Proteome of small extracellular vesicles from human MDA-MB-231 breast cancer cells (1 to 216 of 865)

MDA-MB-231 is a triple-negative, mesenchymal-like human breast cancer cell line. Small extracellular vesicles were isolated from its culture supernatant, grown in medium with vesicle-depleted fetal bovine serum, by differential ultracentrifugation as the 100,000 g pellet. Proteins were digested on a filter and quantified by label-free mass spectrometry.

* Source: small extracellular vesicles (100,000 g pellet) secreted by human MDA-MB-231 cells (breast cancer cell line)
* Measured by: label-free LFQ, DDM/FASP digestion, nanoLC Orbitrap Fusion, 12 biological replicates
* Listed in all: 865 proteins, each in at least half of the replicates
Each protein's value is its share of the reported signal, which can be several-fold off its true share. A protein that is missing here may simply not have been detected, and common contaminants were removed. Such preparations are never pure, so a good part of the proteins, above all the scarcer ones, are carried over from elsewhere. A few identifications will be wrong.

1. LGALS3BP Galectin-3-binding protein [Q08380]; 16%, annotated in: secreted and extracellular space
2. FN1 Fibronectin [P02751]; 16%, annotated in: secreted and extracellular space
3. H4C1 Histone H4 [P62805]; 3.5%, annotated in: nucleus and chromosome
4. HSPG2 Basement membrane-specific heparan sulfate proteoglycan core protein [P98160]; 2.7%, annotated in: secreted and extracellular space
5. SLC3A2 Amino acid transporter heavy chain SLC3A2 [P08195]; 2.1%, annotated in: apical cell membrane and cell membrane
6. ACTB Actin, cytoplasmic 1 [P60709]; 2%, annotated in: cytoplasm and cytoskeleton
7. ANPEP Aminopeptidase N [P15144]; 2%, annotated in: cell membrane
8. ANXA2/ANXA2P2 Annexin A2 [P07355]; 1.7%, annotated in: secreted and extracellular space
9. H2BC14/H2BC15/H2BC9/… Histone H2B type 1-M [Q99879]; 1.4%, annotated in: nucleus and chromosome
10. SDCBP Syntenin-1 [O00560]; 1.4%, annotated in: cell junction and focal adhesion
11. MFGE8 Lactadherin [Q08431]; 1.3%, annotated in: membrane and secreted
12. FASN Fatty acid synthase [P49327]; 1.2%, annotated in: cytoplasm and melanosome
13. H3C15 Histone H3.2 [Q71DI3]; 1.2%, annotated in: nucleus and chromosome
14. H2AC14/H2AC12/H2AJ/… Histone H2A type 1-J [Q99878]; 1.1%, annotated in: nucleus and chromosome
15. PDCD6IP Programmed cell death 6-interacting protein [Q8WUM4]; 0.95%, annotated in: cytoplasm and cytosol
16. HSPA8 Heat shock cognate 71 kDa protein [P11142]; 0.85%, annotated in: cytoplasm and melanosome
17. CD9 CD9 antigen [P21926]; 0.81%, annotated in: cell membrane and membrane
18. TUBA1B Tubulin alpha-1B chain [P68363]; 0.8%, annotated in: cytoplasm and cytoskeleton
19. GAPDH Glyceraldehyde-3-phosphate dehydrogenase [P04406]; 0.77%, annotated in: cytoplasm and cytosol
20. ANXA1 Annexin A1 [P04083]; 0.72%, annotated in: nucleus and cytoplasm
21. TUBB4B Tubulin beta-4B chain [P68371]; 0.64%, annotated in: cytoplasm and cytoskeleton
22. ANXA5 Annexin A5 [P08758]; 0.63%
23. ITGB1 Integrin beta-1 [P05556]; 0.61%, annotated in: cell membrane and cell projection
24. S100A14 Protein S100-A14 [Q9HCY8]; 0.55%, annotated in: cytoplasm
25. HSP90B1 Endoplasmin [P14625]; 0.55%, annotated in: endoplasmic reticulum and sarcoplasmic reticulum lumen
26. PKM Pyruvate kinase PKM [P14618]; 0.54%, annotated in: cytoplasm and nucleus
27. BSG Basigin [P35613]; 0.53%, annotated in: melanosome and cell membrane
28. PDIA3 Protein disulfide-isomerase A3 [P30101]; 0.49%, annotated in: endoplasmic reticulum and melanosome
29. CLTC Clathrin heavy chain 1 [Q00610]; 0.48%, annotated in: cytoplasmic vesicle membrane and membrane
30. HSPA5 Endoplasmic reticulum chaperone BiP [P11021]; 0.46%, annotated in: endoplasmic reticulum and melanosome
31. RPS27A/UBA52/UBB/… Ubiquitin-ribosomal protein eS31 fusion protein [P62979]; 0.44%, annotated in: cytoplasm and nucleus
32. ATP1A1 Sodium/potassium-transporting ATPase subunit alpha-1 [P05023]; 0.42%, annotated in: cell membrane and basolateral cell membrane
33. CD81 CD81 antigen [P60033]; 0.41%, annotated in: cell membrane and basolateral cell membrane
34. ENO1 Alpha-enolase [P06733]; 0.38%, annotated in: cytoplasm and cell membrane
35. ITGB4 Integrin beta-4 [P16144]; 0.38%, annotated in: cell membrane and cell junction
36. CANX Calnexin [P27824]; 0.37%, annotated in: endoplasmic reticulum and mitochondrion
37. S100A16 Protein S100-A16 [Q96FQ6]; 0.36%, annotated in: nucleus and nucleolus
38. PTGFRN Prostaglandin F2 receptor negative regulator [Q9P2B2]; 0.36%, annotated in: endoplasmic reticulum and Golgi
39. ITGA3 Integrin alpha-3 [P26006]; 0.34%, annotated in: cell membrane and cell projection
40. P4HB Protein disulfide-isomerase [P07237]; 0.34%, annotated in: endoplasmic reticulum and melanosome
41. HSPA1B/HSPA1A Heat shock 70 kDa protein 1B [P0DMV9]; 0.33%, annotated in: cytoplasm and cytoskeleton
42. PPIB Peptidyl-prolyl cis-trans isomerase B [P23284]; 0.33%, annotated in: virion and endoplasmic reticulum
43. COL4A2 Collagen alpha-2(IV) chain [P08572]; 0.32%, annotated in: secreted and extracellular space
44. ITGA6 Integrin alpha-6 [P23229]; 0.31%, annotated in: cell membrane
45. EEF1A1/EEF1A1P5 Elongation factor 1-alpha 1 [P68104]; 0.31%, annotated in: cytoplasm and nucleus
46. CALR Calreticulin [P27797]; 0.3%, annotated in: endoplasmic reticulum and cytoplasm
47. PYGB Glycogen phosphorylase, brain form [P11216]; 0.29%
48. STOM Stomatin [P27105]; 0.28%, annotated in: cell membrane and cytoplasm
49. CD59 CD59 glycoprotein [P13987]; 0.27%, annotated in: cell membrane and secreted
50. AGRN Agrin [O00468]; 0.26%, annotated in: secreted and extracellular space
51. PRKDC DNA-dependent protein kinase catalytic subunit [P78527]; 0.26%, annotated in: nucleus and nucleolus
52. S100A11 Protein S100-A11 [P31949]; 0.26%, annotated in: cytoplasm and nucleus
53. HLA-A HLA class I histocompatibility antigen, A alpha chain [P04439]; 0.25%, annotated in: cell membrane and endoplasmic reticulum
54. LDHA L-lactate dehydrogenase A chain [P00338]; 0.25%, annotated in: cytoplasm
55. MVP Major vault protein [Q14764]; 0.25%, annotated in: cytoplasm and nucleus
56. MYH9 Myosin-9 [P35579]; 0.25%, annotated in: cytoplasm and cytoskeleton
57. CLU Clusterin [P10909]; 0.23%, annotated in: secreted and cytoplasm
58. TSPAN4 Tetraspanin-4 [O14817]; 0.22%, annotated in: cell membrane
59. ANXA11 Annexin A11 [P50995]; 0.21%, annotated in: cytoplasm and melanosome
60. ANXA4 Annexin A4 [P09525]; 0.21%, annotated in: zymogen granule membrane
61. PXDN Peroxidasin homolog [Q92626]; 0.2%, annotated in: secreted and extracellular space
62. ACTC1/ACTA1/ACTA2/… Actin, alpha cardiac muscle 1 [P68032]; 0.2%, annotated in: cytoplasm and cytoskeleton
63. MUC1 Mucin-1 [P15941]; 0.2%, annotated in: apical cell membrane and secreted
64. SLC7A5 Large neutral amino acids transporter small subunit 1 [Q01650]; 0.19%, annotated in: apical cell membrane and cell membrane
65. TACSTD2 Tumor-associated calcium signal transducer 2 [P09758]; 0.19%, annotated in: membrane
66. PDCD6 Programmed cell death protein 6 [O75340]; 0.19%, annotated in: endoplasmic reticulum and cytoplasmic vesicle
67. DMKN Dermokine [Q6E0U4]; 0.19%, annotated in: secreted
68. SDCBP2 Syntenin-2 [Q9H190]; 0.18%, annotated in: cytoplasm and nucleus
69. PDIA4 Protein disulfide-isomerase A4 [P13667]; 0.18%, annotated in: endoplasmic reticulum and melanosome
70. DYNC1H1 Cytoplasmic dynein 1 heavy chain 1 [Q14204]; 0.18%, annotated in: cytoplasm and cytoskeleton
71. GPX3 Glutathione peroxidase 3 [P22352]; 0.18%, annotated in: secreted
72. CD82 CD82 antigen [P27701]; 0.18%, annotated in: cell membrane and cytoplasmic vesicle
73. MSN Moesin [P26038]; 0.17%, annotated in: cell membrane and cytoplasm
74. KRT7 Keratin, type II cytoskeletal 7 [P08729]; 0.16%, annotated in: cytoplasm
75. GANAB Neutral alpha-glucosidase AB [Q14697]; 0.16%, annotated in: endoplasmic reticulum and Golgi
76. TINAGL1 Tubulointerstitial nephritis antigen-like [Q9GZM7]; 0.16%, annotated in: secreted
77. ARRDC1 Arrestin domain-containing protein 1 [Q8N5I2]; 0.16%, annotated in: cell membrane
78. ACLY ATP-citrate synthase [P53396]; 0.16%, annotated in: cytoplasm and cytosol
79. YWHAZ 14-3-3 protein zeta/delta [P63104]; 0.16%, annotated in: cytoplasm and melanosome
80. RACK1 Small ribosomal subunit protein RACK1 [P63244]; 0.16%, annotated in: cell membrane and cytoplasm
81. ADAM10 Disintegrin and metalloproteinase domain-containing protein 10 [O14672]; 0.15%, annotated in: cell membrane and Golgi
82. RAP1B/RAP1BL Ras-related protein Rap-1b [P61224]; 0.15%, annotated in: cell membrane and cytoplasm
83. CALM3/CALM2/CALM1 Calmodulin-3 [P0DP25]; 0.15%, annotated in: cytoplasm and cytoskeleton
84. GNB1 Guanine nucleotide-binding protein G(I)/G(S)/G(T) subunit beta-1 [P62873]; 0.15%
85. LAMA5 Laminin subunit alpha-5 [O15230]; 0.15%, annotated in: secreted and extracellular space
86. WDR1 WD repeat-containing protein 1 [O75083]; 0.14%, annotated in: cytoplasm and cytoskeleton
87. HSP90AA1 Heat shock protein HSP 90-alpha [P07900]; 0.14%, annotated in: nucleus and cytoplasm
88. VCP Transitional endoplasmic reticulum ATPase [P55072]; 0.14%, annotated in: cytoplasm and cytosol
89. PPIA Peptidyl-prolyl cis-trans isomerase A [P62937]; 0.14%, annotated in: cytoplasm and secreted
90. CD44 CD44 antigen [P16070]; 0.14%, annotated in: cell membrane and cell projection
91. NT5E 5'-nucleotidase [P21589]; 0.14%, annotated in: cell membrane
92. GSTP1 Glutathione S-transferase P [P09211]; 0.14%, annotated in: cytoplasm and mitochondrion
93. CAV1 Caveolin-1 [Q03135]; 0.14%, annotated in: Golgi and cell membrane
94. PGK1 Phosphoglycerate kinase 1 [P00558]; 0.14%, annotated in: cytoplasm and cytosol
95. SLC1A5 Neutral amino acid transporter B(0) [Q15758]; 0.14%, annotated in: cell membrane and melanosome
96. CCT3 T-complex protein 1 subunit gamma [P49368]; 0.13%, annotated in: cytoplasm
97. ITGA2 Integrin alpha-2 [P17301]; 0.13%, annotated in: membrane
98. FLNA Filamin-A [P21333]; 0.13%, annotated in: cytoplasm and cell cortex
99. S100A6 Protein S100-A6 [P06703]; 0.13%, annotated in: nucleus and cytoplasm
100. TSPAN1 Tetraspanin-1 [O60635]; 0.13%, seen in 10 of 12, annotated in: cell membrane and lysosome
101. TCP1 T-complex protein 1 subunit alpha [P17987]; 0.13%, annotated in: cytoplasm and cytosol
102. H2BC21/H2BC3/H2BC17/… Histone H2B type 2-E [Q16778]; 0.13%, annotated in: nucleus and chromosome
103. RPS8 Small ribosomal subunit protein eS8 [P62241]; 0.13%, annotated in: cytoplasm and membrane
104. EEF2 Elongation factor 2 [P13639]; 0.13%, annotated in: cytoplasm and nucleus
105. CCT2 T-complex protein 1 subunit beta [P78371]; 0.12%, annotated in: cytoplasm
106. GPRC5A Retinoic acid-induced protein 3 [Q8NFJ5]; 0.12%, annotated in: cell membrane and cytoplasmic vesicle membrane
107. S100A2 Protein S100-A2 [P29034]; 0.12%, seen in 11 of 12
108. YWHAE 14-3-3 protein epsilon [P62258]; 0.12%, annotated in: nucleus and cytoplasm
109. TLN1 Talin-1 [Q9Y490]; 0.11%, annotated in: cell projection and ruffle membrane
110. RTN4 Reticulon-4 [Q9NQC3]; 0.11%, annotated in: endoplasmic reticulum and cell membrane
111. IGF2R Cation-independent mannose-6-phosphate receptor [P11717]; 0.11%, annotated in: Golgi and endosome membrane
112. PRKCSH Glucosidase 2 subunit beta [P14314]; 0.11%, annotated in: endoplasmic reticulum
113. LAMC1 Laminin subunit gamma-1 [P11047]; 0.11%, annotated in: secreted and extracellular space
114. CD151 CD151 antigen [P48509]; 0.11%, annotated in: cell membrane
115. LAMC2 Laminin subunit gamma-2 [Q13753]; 0.11%, annotated in: secreted and extracellular space
116. CCT8 T-complex protein 1 subunit theta [P50990]; 0.1%, annotated in: cytoplasm and cytoskeleton
117. JUP Junction plakoglobin [P14923]; 0.1%, annotated in: cell junction and adherens junction
118. SLC16A1 Monocarboxylate transporter 1 [P53985]; 0.1%, annotated in: cell membrane and basolateral cell membrane
119. RPN1 Dolichyl-diphosphooligosaccharide--protein glycosyltransferase subunit 1 [P04843]; 0.1%, annotated in: endoplasmic reticulum and melanosome
120. SERPINH1 Serpin H1 [P50454]; 0.099%, annotated in: endoplasmic reticulum
121. EIF4A1 Eukaryotic initiation factor 4A-I [P60842]; 0.099%, annotated in: cytoplasm and perinuclear region
122. PDIA6 Protein disulfide-isomerase A6 [Q15084]; 0.099%, annotated in: endoplasmic reticulum and cell membrane
123. VPS28 Vacuolar protein sorting-associated protein 28 homolog [Q9UK41]; 0.098%, annotated in: cell membrane and late endosome membrane
124. CKAP4 Cytoskeleton-associated protein 4 [Q07065]; 0.098%, annotated in: endoplasmic reticulum and cell membrane
125. EPRS1 Bifunctional glutamate/proline--tRNA ligase [P07814]; 0.097%, annotated in: cytoplasm and cytosol
126. INS/INS-IGF2 Insulin [P01308]; 0.097%, annotated in: secreted
127. CCT5 T-complex protein 1 subunit epsilon [P48643]; 0.097%, annotated in: cytoplasm and cytoskeleton
128. CD109 CD109 antigen [Q6YHK3]; 0.096%, annotated in: cell membrane
129. EZR Ezrin [P15311]; 0.096%, annotated in: apical cell membrane and cell projection
130. ARF1 ADP-ribosylation factor 1 [P84077]; 0.096%, annotated in: Golgi and synapse
131. RPS2 Small ribosomal subunit protein uS5 [P15880]; 0.096%, annotated in: cytoplasm and nucleus
132. ATP1B3 Sodium/potassium-transporting ATPase subunit beta-3 [P54709]; 0.095%, annotated in: apical cell membrane and basolateral cell membrane
133. SLC16A3 Monocarboxylate transporter 4 [O15427]; 0.094%, annotated in: cell membrane and basolateral cell membrane
134. TUBB Tubulin beta chain [P07437]; 0.094%, annotated in: cytoplasm and cytoskeleton
135. MYOF Myoferlin [Q9NZM1]; 0.094%, annotated in: cell membrane and nucleus
136. TUBA4A Tubulin alpha-4A chain [P68366]; 0.093%, annotated in: cytoplasm and cytoskeleton
137. ALDOA Fructose-bisphosphate aldolase A [P04075]; 0.092%, annotated in: cytoplasm and myofibril
138. LMAN1 Protein ERGIC-53 [P49257]; 0.091%, annotated in: endoplasmic reticulum and Golgi
139. TSG101 Tumor susceptibility gene 101 protein [Q99816]; 0.091%, annotated in: cytoplasm and early endosome membrane
140. RPL7 Large ribosomal subunit protein uL30 [P18124]; 0.087%, annotated in: cytoplasm
141. CPNE8 Copine-8 [Q86YQ8]; 0.087%
142. GNAI2 Guanine nucleotide-binding protein G(i) subunit alpha-2 [P04899]; 0.087%, annotated in: cytoplasm and cytoskeleton
143. LDHB L-lactate dehydrogenase B chain [P07195]; 0.087%, annotated in: cytoplasm and mitochondrion
144. TMED10 Transmembrane emp24 domain-containing protein 10 [P49755]; 0.086%, annotated in: endoplasmic reticulum and Golgi
145. RPL3 Large ribosomal subunit protein uL3 [P39023]; 0.085%, annotated in: nucleus and nucleolus
146. NUCB1 Nucleobindin-1 [Q02818]; 0.085%, annotated in: Golgi and cytoplasm
147. TSPAN14 Tetraspanin-14 [Q8NG11]; 0.082%, annotated in: cell membrane
148. CFL1 Cofilin-1 [P23528]; 0.082%, annotated in: nucleus and cytoplasm
149. MT2A/MT1X/MT1G/… Metallothionein-2 [P02795]; 0.08%
150. RPL18 Large ribosomal subunit protein eL18 [Q07020]; 0.08%, annotated in: cytoplasm and cytosol
151. RPS11 Small ribosomal subunit protein uS17 [P62280]; 0.08%, annotated in: cytoplasm and nucleus
152. PFN1 Profilin-1 [P07737]; 0.079%, annotated in: cytoplasm and cytoskeleton
153. TUBB2A Tubulin beta-2A chain [Q13885]; 0.077%, annotated in: cytoplasm and cytoskeleton
154. BCAP31 B-cell receptor-associated protein 31 [P51572]; 0.075%, annotated in: endoplasmic reticulum
155. CPNE3 Copine-3 [O75131]; 0.075%, annotated in: nucleus and cytoplasm
156. LMAN2 Vesicular integral-membrane protein VIP36 [Q12907]; 0.074%, annotated in: endoplasmic reticulum and Golgi
157. CCT6A T-complex protein 1 subunit zeta [P40227]; 0.073%, annotated in: cytoplasm
158. KRT18 Keratin, type I cytoskeletal 18 [P05783]; 0.072%, annotated in: nucleus and cytoplasm
159. TMED9 Transmembrane emp24 domain-containing protein 9 [Q9BVK6]; 0.072%, annotated in: endoplasmic reticulum and Golgi
160. ACTN4 Alpha-actinin-4 [O43707]; 0.072%, annotated in: nucleus and cytoplasm
161. RPS3A Small ribosomal subunit protein eS1 [P61247]; 0.071%, annotated in: cytoplasm and nucleus
162. TUBB1 Tubulin beta-1 chain [Q9H4B7]; 0.07%, annotated in: cytoplasm and cytoskeleton
163. HSP90AB1 Heat shock protein HSP 90-beta [P08238]; 0.07%, annotated in: cytoplasm and melanosome
164. RPS9 Small ribosomal subunit protein uS4 [P46781]; 0.068%, annotated in: cytoplasm and nucleus
165. RPL4 Large ribosomal subunit protein uL4 [P36578]; 0.067%, annotated in: cytoplasm
166. CCT4 T-complex protein 1 subunit delta [P50991]; 0.067%, annotated in: cytoplasm and melanosome
167. RAN GTP-binding nuclear protein Ran [P62826]; 0.067%, annotated in: nucleus and cytoplasm
168. IARS1 Isoleucine--tRNA ligase, cytoplasmic [P41252]; 0.065%, annotated in: cytoplasm and cytosol
169. LAMA3 Laminin subunit alpha-3 [Q16787]; 0.065%, annotated in: secreted and extracellular space
170. RPS3 Small ribosomal subunit protein uS3 [P23396]; 0.064%, annotated in: cytoplasm and nucleus
171. LAMB1 Laminin subunit beta-1 [P07942]; 0.063%, annotated in: secreted and extracellular space
172. RPSA Small ribosomal subunit protein uS2 [P08865]; 0.063%, annotated in: cell membrane and cytoplasm
173. ANXA7 Annexin A7 [P20073]; 0.062%
174. TPI1 Triosephosphate isomerase [P60174]; 0.062%, annotated in: cytoplasm
175. GSN Gelsolin [P06396]; 0.061%, annotated in: cytoplasm and cytoskeleton
176. PCYOX1 Prenylcysteine oxidase 1 [Q9UHG3]; 0.061%, annotated in: lysosome
177. CLIC1 Chloride intracellular channel protein 1 [O00299]; 0.061%, annotated in: nucleus and cytoplasm
178. RPS4X Small ribosomal subunit protein eS4, X isoform [P62701]; 0.06%, annotated in: cytoplasm and nucleus
179. TXNDC5 Thioredoxin domain-containing protein 5 [Q8NBS9]; 0.059%, annotated in: endoplasmic reticulum
180. TFRC Transferrin receptor protein 1 [P02786]; 0.059%, annotated in: cell membrane and melanosome
181. BANF1 Barrier-to-autointegration factor [O75531]; 0.059%, annotated in: nucleus and chromosome
182. HABP2 Factor VII-activating protease [Q14520]; 0.059%, annotated in: secreted
183. RHOG Rho-related GTP-binding protein RhoG [P84095]; 0.058%, annotated in: cell membrane
184. ITGAV Integrin alpha-V [P06756]; 0.058%, annotated in: cell membrane and cell junction
185. UBA1 Ubiquitin-like modifier-activating enzyme 1 [P22314]; 0.057%, annotated in: cytoplasm and mitochondrion
186. LOXL2 Lysyl oxidase homolog 2 [Q9Y4K0]; 0.057%, annotated in: secreted and extracellular space
187. RAC1/RAC3 Ras-related C3 botulinum toxin substrate 1 [P63000]; 0.057%, annotated in: cell membrane and melanosome
188. M6PR Cation-dependent mannose-6-phosphate receptor [P20645]; 0.057%, annotated in: lysosome
189. PGAM1 Phosphoglycerate mutase 1 [P18669]; 0.057%
190. HYOU1 Hypoxia up-regulated protein 1 [Q9Y4L1]; 0.057%, annotated in: endoplasmic reticulum
191. RPS16 Small ribosomal subunit protein uS9 [P62249]; 0.056%, annotated in: cytoplasm and nucleus
192. ERGIC1 Endoplasmic reticulum-Golgi intermediate compartment protein 1 [Q969X5]; 0.055%, annotated in: endoplasmic reticulum and Golgi
193. TSPAN6 Tetraspanin-6 [O43657]; 0.055%, annotated in: membrane
194. HLA-C HLA class I histocompatibility antigen, C alpha chain [P10321]; 0.055%, annotated in: cell membrane and endoplasmic reticulum
195. IGSF8 Immunoglobulin superfamily member 8 [Q969P0]; 0.053%, annotated in: cell membrane
196. AHCY Adenosylhomocysteinase [P23526]; 0.053%, annotated in: cytoplasm and melanosome
197. SRI Sorcin [P30626]; 0.053%, annotated in: cytoplasm and sarcoplasmic reticulum membrane
198. LAMB3 Laminin subunit beta-3 [Q13751]; 0.053%, annotated in: secreted and extracellular space
199. F13A1 Coagulation factor XIII A chain [P00488]; 0.052%, annotated in: cytoplasm and secreted
200. RPN2 Dolichyl-diphosphooligosaccharide--protein glycosyltransferase subunit 2 [P04844]; 0.052%, annotated in: endoplasmic reticulum
201. PON1 Serum paraoxonase/arylesterase 1 [P27169]; 0.052%, annotated in: secreted and extracellular space
202. PSMA6 Proteasome subunit alpha type-6 [P60900]; 0.051%, annotated in: cytoplasm and nucleus
203. HTRA1 Serine protease HTRA1 [Q92743]; 0.05%, annotated in: cell membrane and secreted
204. PSMA5 Proteasome subunit alpha type-5 [P28066]; 0.05%, annotated in: cytoplasm and nucleus
205. EIF3E Eukaryotic translation initiation factor 3 subunit E [P60228]; 0.05%, seen in 11 of 12, annotated in: cytoplasm and nucleus
206. ITGB6 Integrin beta-6 [P18564]; 0.05%, annotated in: cell membrane and cell junction
207. ATP2A2 Sarcoplasmic/endoplasmic reticulum calcium ATPase 2 [P16615]; 0.049%, annotated in: endoplasmic reticulum and sarcoplasmic reticulum membrane
208. RPL14 Large ribosomal subunit protein eL14 [P50914]; 0.049%, annotated in: cytoplasm
209. FSCN1 Fascin [Q16658]; 0.049%, annotated in: cytoplasm and cytosol
210. S100A10 Protein S100-A10 [P60903]; 0.049%
211. CCT7 T-complex protein 1 subunit eta [Q99832]; 0.049%, annotated in: cytoplasm
212. RHOA Transforming protein RhoA [P61586]; 0.048%, annotated in: cell membrane and cytoplasm
213. PLEC Plectin [Q15149]; 0.048%, annotated in: cytoplasm and cytoskeleton
214. B2M Beta-2-microglobulin [P61769]; 0.048%, annotated in: secreted and cell surface
215. FERMT3 Fermitin family homolog 3 [Q86UX7]; 0.048%, annotated in: cell projection and podosome
216. ANXA3 Annexin A3 [P12429]; 0.048%

Galectin-3-binding protein and fibronectin lead the list, followed by perlecan, SLC3A2 and aminopeptidase N (CD13), and the vesicle markers syntenin-1, lactadherin, ALIX, CD9 and CD81 are all detected. Several integrins (beta-1, beta-4, alpha-3, alpha-6) rank high, in line with the adhesive surface of these cells.